PEX1 – Peroxisomal ATPase PEX1, Sus scrofa

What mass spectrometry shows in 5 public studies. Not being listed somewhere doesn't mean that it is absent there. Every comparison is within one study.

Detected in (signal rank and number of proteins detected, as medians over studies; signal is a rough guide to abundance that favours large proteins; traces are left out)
* kidney — no. 2100 of 3300 (1 study)
* granulosa cells — no. 2500 of 4300 (1 study)
* liver — no. 3700 of 5600 (1 study)
* pancreas — no. 4200 of 6900 (1 study)
* pancreatic ductal organoids — no. 4800 of 8300 (1 study)